Canis lupus UBQLN1 – Ubiquilin 1 [A0A5F4CMV6]

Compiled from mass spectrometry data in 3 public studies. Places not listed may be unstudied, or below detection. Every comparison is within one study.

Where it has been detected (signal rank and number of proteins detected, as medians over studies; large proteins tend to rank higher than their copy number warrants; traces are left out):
mammary tumor; no. 600 of 2000 (1 study)
endothelial colony-forming cells; no. 1700 of 7200 (1 study)

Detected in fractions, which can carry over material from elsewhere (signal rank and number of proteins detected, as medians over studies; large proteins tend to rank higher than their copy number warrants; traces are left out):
ileum, mucus; no. 500 of 3100 (1 study)
proximal colon, mucus; no. 550 of 3200 (1 study)
jejunum, mucus; no. 640 of 3500 (1 study)
duodenum, mucus; no. 630 of 3300 (1 study)